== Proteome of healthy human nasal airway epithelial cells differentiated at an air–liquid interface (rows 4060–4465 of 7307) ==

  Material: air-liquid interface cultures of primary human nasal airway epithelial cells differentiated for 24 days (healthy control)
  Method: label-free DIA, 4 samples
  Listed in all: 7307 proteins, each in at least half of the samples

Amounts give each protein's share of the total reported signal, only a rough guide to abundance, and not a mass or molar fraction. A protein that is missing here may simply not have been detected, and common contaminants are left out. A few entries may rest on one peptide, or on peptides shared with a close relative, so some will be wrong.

CXXC-type zinc finger protein 1 (CXXC1): 25 ppm; Protein FAM32A (FAM32A): 25 ppm; Angio-associated migratory cell protein (AAMP): 25 ppm; Proteasomal ATPase-associated factor 1 (PAAF1): 25 ppm; Androglobin (ADGB): 25 ppm; Zinc finger protein 346 (ZNF346): 25 ppm; Nuclear factor 1 C-type (NFIC): 25 ppm; Rho guanine nucleotide exchange factor 7 (ARHGEF7): 25 ppm; SNARE-associated protein Snapin (SNAPIN): 25 ppm; Phenazine biosynthesis-like domain-containing protein (PBLD): 25 ppm; ASNSD1 upstream open reading frame protein (ASDURF): 25 ppm; Beta-galactosidase-1-like protein (GLB1L): 25 ppm.
Single Ig IL-1-related receptor (SIGIRR): 25 ppm; Inositol polyphosphate 5-phosphatase OCRL (OCRL): 25 ppm; Synaptotagmin-like protein 2 (SYTL2): 25 ppm; Phosphorylase b kinase gamma catalytic chain, liver/testis isoform (PHKG2): 25 ppm; Branched-chain alpha-ketoacid dehydrogenase kinase (BCKDK): 25 ppm; NudC domain-containing protein 3 (NUDCD3): 25 ppm; CLIP-associating protein 1 (CLASP1): 25 ppm; Dual E2 ubiquitin-conjugating enzyme/E3 ubiquitin-protein ligase BIRC6 (BIRC6): 25 ppm; Pescadillo homolog (PES1): 25 ppm; Kanadaptin (SLC4A1AP): 25 ppm; Citron Rho-interacting kinase (CIT): 25 ppm; Nucleolar complex protein 2 homolog (NOC2L): 25 ppm.
Trafficking protein particle complex subunit 6B (TRAPPC6B): 25 ppm; Protein MTSS 1 (MTSS1): 25 ppm; Evolutionarily conserved signaling intermediate in Toll pathway, mitochondrial (ECSIT): 25 ppm; Tumor necrosis factor alpha-induced protein 8-like protein 1 (TNFAIP8L1): 25 ppm; Rho-related GTP-binding protein RhoC (RHOC): 25 ppm; KIF-binding protein (KIFBP): 25 ppm; RAC-beta serine/threonine-protein kinase (AKT2): 25 ppm; WD repeat-containing protein 47 (WDR47): 25 ppm; Tumor necrosis factor ligand superfamily member 13B (TNFSF13B): 25 ppm; BRISC and BRCA1-A complex member 1 (BABAM1): 25 ppm; WD repeat-containing protein 48 (WDR48): 25 ppm; RING-type E3 ubiquitin-protein ligase PPIL2 (PPIL2): 25 ppm.
RUS family member 1 (RUSF1): 25 ppm; Transmembrane and ubiquitin-like domain-containing protein 1 (TMUB1): 25 ppm; 5-formyltetrahydrofolate cyclo-ligase (MTHFS): 25 ppm; NAD-dependent protein deacetylase sirtuin-2 (SIRT2): 25 ppm; Tuberin (TSC2): 25 ppm; Survival of motor neuron-related-splicing factor 30 (SMNDC1): 25 ppm; Uroporphyrinogen-III synthase (Mgu): 25 ppm, found in 3 of 4; Macrophage-stimulating protein receptor (MST1R): 25 ppm; Band 4.1-like protein 4A (EPB41L4A): 25 ppm; Succinate dehydrogenase assembly factor 4, mitochondrial (SDHAF4): 25 ppm; Tyrosine-protein phosphatase non-receptor type 12 (PTPN12): 25 ppm; Protein YIF1B (YIF1B): 25 ppm.
BLOC-1-related complex subunit 7 (BORCS7): 25 ppm; ADP-ribosylation factor-like protein 1 (ARL1): 25 ppm; (E3-independent) E2 ubiquitin-conjugating enzyme (UBE2O): 25 ppm; Prolyl 4-hydroxylase subunit alpha-2 (P4HA2): 25 ppm; Guanine nucleotide-binding protein subunit alpha-14 (GNA14): 25 ppm; Zinc phosphodiesterase ELAC protein 2 (ELAC2): 25 ppm; ATP-dependent RNA helicase DHX8 (DHX8): 25 ppm; Monoacylglycerol lipase ABHD6 (ABHD6): 25 ppm; Adenosylhomocysteinase 3 (AHCYL2): 25 ppm; Zinc finger protein 24 (ZNF24): 25 ppm; CD99 antigen (CD99): 25 ppm; Conserved oligomeric Golgi complex subunit 7 (COG7): 24 ppm.
Protein phosphatase 1B (PPM1B): 24 ppm; DDB1- and CUL4-associated factor 8 (DCAF8): 24 ppm; GATOR2 complex protein WDR59 (WDR59): 24 ppm; EH domain-binding protein 1-like protein 1 (EHBP1L1): 24 ppm; RAD50-interacting protein 1 (RINT1): 24 ppm; E3 ubiquitin-protein ligase TRIM56 (TRIM56): 24 ppm; Synaptobrevin homolog YKT6 (YKT6): 24 ppm; COMM domain-containing protein 5 (COMMD5): 24 ppm; U3 small nucleolar ribonucleoprotein protein IMP3 (IMP3): 24 ppm; Arrestin domain-containing protein 1 (ARRDC1): 24 ppm; AP-4 complex subunit mu-1 (AP4M1): 24 ppm; Collagen alpha-1(XVIII) chain (COL18A1): 24 ppm.
M-phase phosphoprotein 8 (MPHOSPH8): 24 ppm; Protein SCO2 homolog, mitochondrial (SCO2): 24 ppm; ATP-dependent RNA helicase DDX50 (DDX50): 24 ppm; Etoposide-induced protein 2.4 homolog (EI24): 24 ppm; Periodic tryptophan protein 1 homolog (PWP1): 24 ppm; Exosome complex component CSL4 (EXOSC1): 24 ppm; Valine--tRNA ligase, mitochondrial (VARS2): 24 ppm; Importin subunit alpha-1 (KPNA2): 24 ppm; Glucose-fructose oxidoreductase domain-containing protein 2 (GFOD2): 24 ppm; Pituitary tumor-transforming gene 1 protein-interacting protein (PTTG1IP): 24 ppm; Myotubularin-related protein 9 (MTMR9): 24 ppm; NF-kappa-B essential modulator (IKBKG): 24 ppm.
Gamma-synuclein (SNCG): 24 ppm; Leucine-rich repeat-containing protein 45 (LRRC45): 24 ppm; Ribonuclease P protein subunit p30 (RPP30): 24 ppm; Lysophospholipase D GDPD1 (GDPD1): 24 ppm; Mannosyl-oligosaccharide 1,2-alpha-mannosidase IB (MAN1A2): 24 ppm; Cholinephosphotransferase 1 (CHPT1): 24 ppm; Cytochrome c oxidase assembly protein COX20, mitochondrial (COX20): 24 ppm; Mitofusin-1 (MFN1): 24 ppm; DNA-directed RNA polymerase III subunit RPC1 (POLR3A): 24 ppm; NIPA-like protein 3 (NIPAL3): 24 ppm, found in 3 of 4; Transient receptor potential cation channel subfamily M member 4 (TRPM4): 24 ppm; Sterile alpha motif domain-containing protein 15 (SAMD15): 24 ppm.
DNA polymerase beta (POLB): 24 ppm; HIG1 domain family member 1A, mitochondrial (HIGD1A): 24 ppm; Alpha-(1,6)-fucosyltransferase (FUT8): 24 ppm; 5'-deoxynucleotidase HDDC2 (HDDC2): 24 ppm; Segment polarity protein dishevelled homolog DVL-3 (DVL3): 24 ppm; Integrator complex subunit 12 (INTS12): 24 ppm; SAP30-binding protein (SAP30BP): 24 ppm; Telomeric repeat-binding factor 2-interacting protein 1 (TERF2IP): 24 ppm; Ubiquitin carboxyl-terminal hydrolase 19 (USP19): 24 ppm; Ankyrin repeat and LEM domain-containing protein 2 (ANKLE2): 24 ppm; Protein jagunal homolog 1 (JAGN1): 24 ppm; Nondiscriminating glutamyl-tRNA synthetase EARS2, mitochondrial (EARS2): 24 ppm.
AP-1 complex subunit sigma-3 (AP1S3): 24 ppm; Gamma-aminobutyric acid receptor-associated protein (GABARAP): 24 ppm; Inositol polyphosphate 4-phosphatase type II (INPP4B): 24 ppm; Mini-chromosome maintenance complex-binding protein (MCMBP): 24 ppm; HEAT repeat-containing protein 5B (HEATR5B): 24 ppm; Membrane-associated phosphatidylinositol transfer protein 3 (PITPNM3): 24 ppm; Endoribonuclease Dicer (DICER1): 24 ppm; Uncharacterized protein C6orf47 (C6orf47): 24 ppm; Low density lipoprotein receptor adapter protein 1 (LDLRAP1): 24 ppm; Phospholipid transfer protein (PLTP): 24 ppm; NAD(P)H oxidoreductase RTN4IP1, mitochondrial (RTN4IP1): 24 ppm; Mitogen-activated protein kinase kinase kinase 7 (MAP3K7): 24 ppm.
Ras GTPase-activating-like protein IQGAP2 (IQGAP2): 24 ppm; DNA mismatch repair protein Msh3 (MSH3): 24 ppm; Contactin-1 (CNTN1): 24 ppm; Pancreatic progenitor cell differentiation and proliferation factor (PPDPF): 24 ppm; Ragulator complex protein LAMTOR5 (LAMTOR5): 24 ppm; GTPase NRas (NRAS): 24 ppm; Small ribosomal subunit protein uS12m (MRPS12): 24 ppm; Caveolae-associated protein 3 (CAVIN3): 24 ppm; Nucleotide exchange factor SIL1 (SIL1): 24 ppm; Exosome complex component RRP4 (EXOSC2): 24 ppm; Pseudouridylate synthase TRUB1 (TRUB1): 24 ppm; Trafficking protein particle complex subunit 4 (TRAPPC4): 24 ppm.
Histidine--tRNA ligase, mitochondrial (HARS2): 24 ppm; Cadherin EGF LAG seven-pass G-type receptor 2 (CELSR2): 24 ppm; DNA replication licensing factor MCM3 (MCM3): 24 ppm; 2-oxoglutarate and iron-dependent oxygenase domain-containing protein 2 (OGFOD2): 24 ppm; Thrombospondin-1 (THBS1): 24 ppm; Regulation of nuclear pre-mRNA domain-containing protein 2 (RPRD2): 24 ppm; Coiled-coil domain-containing protein 12 (CCDC12): 24 ppm; Heme oxygenase 2 (HMOX2): 24 ppm; Rap guanine nucleotide exchange factor 1 (RAPGEF1): 24 ppm; Prolow-density lipoprotein receptor-related protein 1 (LRP1): 24 ppm; Acyl-coenzyme A thioesterase MBLAC2 (MBLAC2): 24 ppm; Caspase-8 (CASP8): 24 ppm.
Queuine tRNA-ribosyltransferase accessory subunit 2 (QTRT2): 24 ppm; Retinoic acid receptor responder protein 1 (RARRES1): 24 ppm; A-kinase anchor protein 8 (AKAP8): 24 ppm; Cytochrome b5 domain-containing protein 1 (CYB5D1): 24 ppm; Putative RNA-binding protein 15B (RBM15B): 24 ppm; Coiled-coil domain-containing protein 9 (CCDC9): 24 ppm; NADP-dependent malic enzyme, mitochondrial (ME3): 23 ppm; Tetraspanin-15 (TSPAN15): 23 ppm; Pre-mRNA cleavage complex 2 protein Pcf11 (PCF11): 23 ppm; Cotranscriptional regulator ARB2A (ARB2A): 23 ppm; 1-acyl-sn-glycerol-3-phosphate acyltransferase epsilon (AGPAT5): 23 ppm; Cytochrome P450 4F11 (CYP4F11): 23 ppm.
Serpin B9 (SERPINB9): 23 ppm; Lysine-specific histone demethylase 1A (KDM1A): 23 ppm; Extracellular matrix protein 1 (ECM1): 23 ppm; Negative elongation factor C/D (NELFCD): 23 ppm; Protein PRRC2B (PRRC2B): 23 ppm; Cytotoxic granule associated RNA binding protein TIA1 (TIA1): 23 ppm; Bromodomain-containing protein 2 (BRD2): 23 ppm; Serine/threonine-protein phosphatase 4 catalytic subunit (PPP4C): 23 ppm; Long-chain fatty acid transport protein 4 (SLC27A4): 23 ppm; Histone-binding protein RBBP4 (RBBP4): 23 ppm; Pleckstrin homology-like domain family A member 3 (PHLDA3): 23 ppm; Receptor-type tyrosine-protein phosphatase alpha (PTPRA): 23 ppm.
Centrosomal protein of 97 kDa (CEP97): 23 ppm; Calmodulin-regulated spectrin-associated protein 3 (CAMSAP3): 23 ppm; Tumor necrosis factor alpha-induced protein 2 (TNFAIP2): 23 ppm; DNA replication licensing factor MCM7 (MCM7): 23 ppm; Endoplasmic reticulum mannosyl-oligosaccharide 1,2-alpha-mannosidase (MAN1B1): 23 ppm; DNA methyltransferase 1-associated protein 1 (DMAP1): 23 ppm; Telomerase RNA component interacting RNase (TRIR): 23 ppm; Heparan sulfate 2-O-sulfotransferase 1 (HS2ST1): 23 ppm; Cyclin-dependent kinase 7 (CDK7): 23 ppm; Mitochondrial disaggregase (CLPB): 23 ppm; Serine/threonine-protein phosphatase 2A 56 kDa regulatory subunit epsilon isoform (PPP2R5E): 23 ppm; Solute carrier family 41 member 3 (SLC41A3): 23 ppm.
Adenylate kinase 9 (AK9): 23 ppm; Sin3 histone deacetylase corepressor complex component SDS3 (SUDS3): 23 ppm; Muscleblind-like protein 2 (MBNL2): 23 ppm; TSC22 domain family protein 4 (TSC22D4): 23 ppm; SR-related and CTD-associated factor 8 (SCAF8): 23 ppm; Paraneoplastic antigen Ma1 (PNMA1): 23 ppm; Ras-related protein Rab-37 (RAB37): 23 ppm; Serine protease 23 (PRSS23): 23 ppm; Alpha-crystallin B chain (CRYAB): 23 ppm; Putative DENN domain-containing protein 10 B (DENND10P1/DENND10): 23 ppm; Structural maintenance of chromosomes flexible hinge domain-containing protein 1 (SMCHD1): 23 ppm; Alanyl-tRNA editing protein Aarsd1 (AARSD1): 23 ppm.
COMM domain-containing protein 2 (COMMD2): 23 ppm; Vacuolar fusion protein CCZ1 homolog B (CCZ1B/CCZ1): 23 ppm; E1A-binding protein p400 (EP400): 23 ppm; N-myc-interactor (NMI): 23 ppm; ATP-binding cassette sub-family C member 10 (ABCC10): 23 ppm; DEP domain-containing mTOR-interacting protein (DEPTOR): 23 ppm; Leucine-rich repeat-containing protein 23 (LRRC23): 23 ppm; Splicing factor, suppressor of white-apricot homolog (SFSWAP): 23 ppm; Ubiquitin-protein ligase E3C (UBE3C): 23 ppm; Mitoregulin (MTLN): 23 ppm; Protein CutA (CUTA): 23 ppm; Ubiquitin-associated domain-containing protein 2 (UBAC2): 23 ppm.
Cilia- and flagella-associated protein 36 (CFAP36): 23 ppm; MICOS complex subunit MIC13 (MICOS13): 23 ppm; Reticulophagy regulator 3 (RETREG3): 23 ppm; DNA replication ATP-dependent helicase/nuclease DNA2 (DNA2): 23 ppm; WW domain-containing adapter protein with coiled-coil (WAC): 23 ppm; Calcineurin subunit B type 1 (PPP3R1): 23 ppm; Glycerol-3-phosphate phosphatase (PGP): 23 ppm; Protein-tyrosine kinase 6 (PTK6): 23 ppm; Tetratricopeptide repeat protein 21A (TTC21A): 23 ppm; Polyhomeotic-like protein 3 (PHC3): 23 ppm; Protein phosphatase 1F (PPM1F): 23 ppm; Histone deacetylase 3 (HDAC3): 23 ppm.
BUD13 homolog (BUD13): 23 ppm; Alternative protein MKKS (MKKS): 23 ppm; Dihydropyrimidinase-related protein 3 (DPYSL3): 23 ppm; Uncharacterized protein KIAA0513 (KIAA0513): 23 ppm; Acyl-CoA-binding domain-containing protein 5 (ACBD5): 23 ppm; Protein NDRG3 (NDRG3): 23 ppm; E3 ubiquitin-protein ligase RNF113A (RNF113A): 23 ppm; Histone deacetylase 7 (HDAC7): 23 ppm; Myelin protein zero-like protein 1 (MPZL1): 23 ppm; Dystrobrevin beta (DTNB): 23 ppm; E3 ubiquitin-protein ligase RBBP6 (RBBP6): 23 ppm; Biogenesis of lysosome-related organelles complex 1 subunit 4 (BLOC1S4): 23 ppm.
Dynein axonemal heavy chain 7 (DNAH7): 22 ppm; Large ribosomal subunit protein bL34m (MRPL34): 22 ppm; Heme A synthase COX15 (COX15): 22 ppm; Stabilizer of axonemal microtubules 4 (SAXO4): 22 ppm; Mitogen-activated protein kinase 15 (MAPK15): 22 ppm; Splicing factor 3B subunit 6 (SF3B6): 22 ppm; Vesicle transport protein SEC20 (BNIP1): 22 ppm; Protein spinster homolog 1 (SPNS1): 22 ppm; Protein FAM98A (FAM98A): 22 ppm; Glutathione S-transferase theta-1 (GSTT1): 22 ppm, found in 2 of 4; Tetraspanin-6 (TSPAN6): 22 ppm; EGF-containing fibulin-like extracellular matrix protein 1 (EFEMP1): 22 ppm.
Guided entry of tail-anchored proteins factor CAMLG (CAMLG): 22 ppm; Vacuolar protein sorting-associated protein 33B (VPS33B): 22 ppm; Protein FAM91A1 (FAM91A1): 22 ppm; Pyridine nucleotide-disulfide oxidoreductase domain-containing protein 2 (PYROXD2): 22 ppm; General transcription factor IIE subunit 1 (GTF2E1): 22 ppm; Pre-mRNA-splicing regulator WTAP (WTAP): 22 ppm; Small COPII coat GTPase SAR1A (SAR1A): 22 ppm; Protein sel-1 homolog 1 (SEL1L): 22 ppm; Protein capicua homolog (CIC): 22 ppm; Ubiquinol-cytochrome c reductase complex assembly factor 2 (UQCC2): 22 ppm; Heat shock factor protein 1 (HSF1): 22 ppm; Menin (MEN1): 22 ppm.
ATP-dependent RNA helicase DDX39A (DDX39A): 22 ppm; Ashwin (C2orf49): 22 ppm; Bifunctional peptidase and (3S)-lysyl hydroxylase JMJD7 (JMJD7): 22 ppm; Ras-related protein Rab-12 (RAB12): 22 ppm; Immunoglobulin superfamily member 3 (IGSF3): 22 ppm; SLIT-ROBO Rho GTPase-activating protein 3 (SRGAP3): 22 ppm; RecQ-like DNA helicase BLM (BLM): 22 ppm; Pre-mRNA-splicing factor 38B (PRPF38B): 22 ppm; Proline-rich protein 15-like protein (PRR15L): 22 ppm; ATP synthase mitochondrial F1 complex assembly factor 1 (ATPAF1): 22 ppm; Kinesin light chain 3 (KLC3): 22 ppm; TOX high mobility group box family member 4 (TOX4): 22 ppm.
CXXC motif containing zinc binding protein (CZIB): 22 ppm; Anaphase-promoting complex subunit 1 (ANAPC1): 22 ppm; Tetratricopeptide repeat protein 5 (TTC5): 22 ppm; DnaJ homolog subfamily B member 12 (DNAJB12): 22 ppm; Cytoplasmic dynein 2 light intermediate chain 1 (DYNC2LI1): 22 ppm; 5'-nucleotidase domain-containing protein 2 (NT5DC2): 22 ppm; Tripartite motif-containing protein 5 (TRIM5): 22 ppm; Deubiquitinase OTUD6B (OTUD6B): 22 ppm; tRNA (guanine(6)-N(2))-methyltransferase THUMP3 (THUMPD3): 22 ppm; Small nuclear ribonucleoprotein E (SNRPE): 22 ppm; Leucine-rich repeat-containing protein 71 (LRRC71): 22 ppm; Dynein axonemal light chain 1 (DNAL1): 22 ppm.
USP6 N-terminal-like protein (USP6NL): 22 ppm; Guanylate-binding protein 2 (GBP2): 22 ppm; DNA-binding protein REPIN1 (REPIN1): 22 ppm; Oxidoreductase-like domain-containing protein 1 (OXLD1): 22 ppm; Mechanosensitive cation channel TMEM63A (TMEM63A): 22 ppm; Zinc finger CCHC-type and RNA-binding motif-containing protein 1 (ZCRB1): 22 ppm; Dynein regulatory complex subunit 4 (GAS8): 22 ppm; Adhesion G protein-coupled receptor E5 (ADGRE5): 22 ppm; Programmed cell death protein 2 (PDCD2): 22 ppm; E3 ubiquitin-protein ligase BRE1B (RNF40): 22 ppm; Ganglioside-induced differentiation-associated protein 1 (GDAP1): 22 ppm; Serine-protein kinase ATM (ATM): 22 ppm.
EPM2A-interacting protein 1 (EPM2AIP1): 22 ppm; Eukaryotic translation initiation factor 1b (EIF1B): 22 ppm; Ankyrin repeat and EF-hand domain-containing protein 1 (ANKEF1): 22 ppm; Fructose-2,6-bisphosphatase TIGAR (TIGAR): 22 ppm; Importin subunit alpha-5 (KPNA1): 22 ppm; Golgi SNAP receptor complex member 2 (GOSR2): 22 ppm; Synaptotagmin-like protein 4 (SYTL4): 22 ppm; Cytosolic iron-sulfur assembly component 3 (CIAO3): 22 ppm; N(6)-adenosine-methyltransferase catalytic subunit METTL3 (METTL3): 22 ppm; mRNA (2'-O-methyladenosine-N(6)-)-methyltransferase (PCIF1): 22 ppm; Brefeldin A-inhibited guanine nucleotide-exchange protein 2 (ARFGEF2): 22 ppm; CD63 antigen (CD63): 22 ppm.
tRNA-splicing endonuclease subunit Sen34 (TSEN34): 22 ppm; General transcription factor 3C polypeptide 4 (GTF3C4): 22 ppm; Mitochondrial import inner membrane translocase subunit Tim23 (TIMM23): 22 ppm; Solute carrier family 12 member 6 (SLC12A6): 22 ppm; Protein HID1 (HID1): 22 ppm; Renin receptor (ATP6AP2): 22 ppm; Ankyrin repeat domain-containing protein SOWAHC (SOWAHC): 22 ppm; Dehydrogenase/reductase SDR family member 11 (DHRS11): 22 ppm; E3 ubiquitin-protein ligase RNF31 (RNF31): 22 ppm; Dynein light chain Tctex-type 4 (DYNLT4): 22 ppm; Intraflagellar transport protein 70B (IFT70B): 22 ppm; E3 ubiquitin-protein ligase RNF123 (RNF123): 22 ppm.
Lysophosphatidic acid phosphatase type 6 (ACP6): 22 ppm; E3 ubiquitin-protein ligase TRIM4 (TRIM4): 22 ppm; Transmembrane protein 184A (TMEM184A): 22 ppm; HCLS1-associated protein X-1 (HAX1): 22 ppm; Hsp90 co-chaperone Cdc37-like 1 (CDC37L1): 21 ppm; Tektin-2 (TEKT2): 21 ppm; Single-stranded DNA-binding protein 3 (SSBP3): 21 ppm; Transmembrane protein 41A (TMEM41A): 21 ppm; COP9 signalosome complex subunit 5 (COPS5): 21 ppm; Activating signal cointegrator 1 (TRIP4): 21 ppm; CCN family member 2 (CCN2): 21 ppm; Neurogenic locus notch homolog protein 1 (NOTCH1): 21 ppm.
RanBP-type and C3HC4-type zinc finger-containing protein 1 (RBCK1): 21 ppm; Transducin-like enhancer protein 4 (TLE4): 21 ppm; DNA-directed RNA polymerase I subunit RPA2 (POLR1B): 21 ppm; Mitochondrial chaperone BCS1 (BCS1L): 21 ppm; Elongation factor 1-alpha 2 (EEF1A2): 21 ppm; Intersectin-2 (ITSN2): 21 ppm; Cilia- and flagella-associated protein 206 (CFAP206): 21 ppm; Serine/threonine-protein phosphatase 2B catalytic subunit gamma isoform (PPP3CC): 21 ppm; Glutathione hydrolase 1 proenzyme (GGT1): 21 ppm; Torsin-2A (TOR2A): 21 ppm; Intraflagellar transport protein 80 homolog (IFT80): 21 ppm; Protein phosphatase 1 regulatory subunit 16A (PPP1R16A): 21 ppm.
Adipose-secreted signaling protein (ADISSP): 21 ppm; Tumor protein p73 (TP73): 21 ppm; Calmodulin-like protein 4 (CALML4): 21 ppm; Apoptosis-stimulating of p53 protein 1 (PPP1R13B): 21 ppm; Rho guanine nucleotide exchange factor 28 (ARHGEF28): 21 ppm; TraB domain-containing protein (TRABD): 21 ppm; Carboxyl-terminal PDZ ligand of neuronal nitric oxide synthase protein (NOS1AP): 21 ppm; Regulator of G-protein signaling 10 (RGS10): 21 ppm; SUZ RNA-binding domain-containing (SZRD1): 21 ppm; PRA1 family protein 2 (PRAF2): 21 ppm; Sperm-associated antigen 17 (SPAG17): 21 ppm; Cyclin-dependent kinase 2-associated protein 1 (CDK2AP1): 21 ppm.
AFG1-like ATPase (AFG1L): 21 ppm; Nonsense-mediated mRNA decay factor SMG8 (SMG8): 21 ppm; Uridine phosphorylase 1 (UPP1): 21 ppm; Iron-sulfur cluster assembly 2 homolog, mitochondrial (ISCA2): 21 ppm; Cilia- and flagella-associated protein 107 (CFAP107): 21 ppm; Mitogen-activated protein kinase kinase kinase 5 (MAP3K5): 21 ppm; Abl interactor 2 (ABI2): 21 ppm; Trafficking protein particle complex subunit 3 (TRAPPC3): 21 ppm; Coiled-coil domain-containing protein 181 (CCDC181): 21 ppm, found in 3 of 4; Histone-lysine N-methyltransferase EHMT2 (EHMT2): 21 ppm; TRAF family member-associated NF-kappa-B activator (TANK): 21 ppm; Piezo-type mechanosensitive ion channel component 1 (PIEZO1): 21 ppm.
Transmembrane protein 245 (TMEM245): 21 ppm; Synergin gamma (SYNRG): 21 ppm; Protein YIPF6 (YIPF6): 21 ppm; tRNA (guanine(37)-N(1))-methyltransferase (TRMT5): 21 ppm; Sialin (SLC17A5): 21 ppm; Coiled-coil domain-containing protein 40 (CCDC40): 21 ppm; RNA-binding protein 24 (RBM24/RBM38): 21 ppm; Sorting nexin-7 (SNX7): 21 ppm; Protein IMPACT (IMPACT): 21 ppm; Vesicle transport through interaction with t-SNAREs homolog 1A (VTI1A): 21 ppm; Dolichyl-diphosphooligosaccharide--protein glycosyltransferase subunit TUSC3 (TUSC3): 21 ppm; Ciliary rootlet coiled-coil protein 2 (CROCC2): 21 ppm.
Exosome complex component RRP45 (EXOSC9): 21 ppm; Nuclear receptor corepressor 1 (NCOR1): 21 ppm; LIM domain-containing protein 1 (LIMD1): 21 ppm; Transportin-2 (TNPO2): 21 ppm; Large ribosomal subunit protein bL35m (MRPL35): 21 ppm; Translation initiation factor eIF2B subunit delta (EIF2B4): 21 ppm; Leucine-rich repeat flightless-interacting protein 2 (LRRFIP2): 21 ppm; Meckelin (TMEM67): 21 ppm; Zinc finger CCCH domain-containing protein 7B (ZC3H7B): 21 ppm; Protein CLEC16A (CLEC16A): 21 ppm; Intermembrane lipid transfer protein VPS13A (VPS13A): 21 ppm; Alpha-1,2-mannosyltransferase ALG9 (ALG9): 21 ppm.
Calcium/calmodulin-dependent protein kinase type II subunit gamma (CAMK2G): 21 ppm; 1-phosphatidylinositol 4,5-bisphosphate phosphodiesterase delta-3 (PLCD3): 21 ppm; Ubiquitin domain-containing protein 2 (UBTD2): 21 ppm; UDP-glucuronosyltransferase 2A1 (UGT2A1): 21 ppm, found in 3 of 4; Selenocysteine lyase (SCLY): 21 ppm; Tissue factor (F3): 21 ppm; Myeloid-associated differentiation marker (MYADM): 21 ppm; Splicing regulator SDE2 (SDE2): 21 ppm; GTPase Era, mitochondrial (ERAL1): 21 ppm; Protein Hook homolog 2 (HOOK2): 21 ppm; Replication factor C subunit 4 (RFC4): 21 ppm; CB1 cannabinoid receptor-interacting protein 1 (CNRIP1): 21 ppm.
Sortilin (SORT1): 21 ppm; Zinc finger protein 768 (ZNF768): 21 ppm; Cysteine-rich tail protein 1 (CYSRT1): 21 ppm; Trafficking protein particle complex subunit 1 (TRAPPC1): 21 ppm; Large ribosomal subunit protein bL20m (MRPL20): 21 ppm; Ras GTPase-activating protein nGAP (RASAL2): 21 ppm; Myeloid differentiation primary response protein MyD88 (MYD88): 21 ppm; 2-hydroxyacyl-CoA lyase 1 (HACL1): 21 ppm; Activating signal cointegrator 1 complex subunit 2 (ASCC2): 21 ppm; Polyunsaturated fatty acid lipoxygenase ALOX15B (ALOX15B): 20 ppm.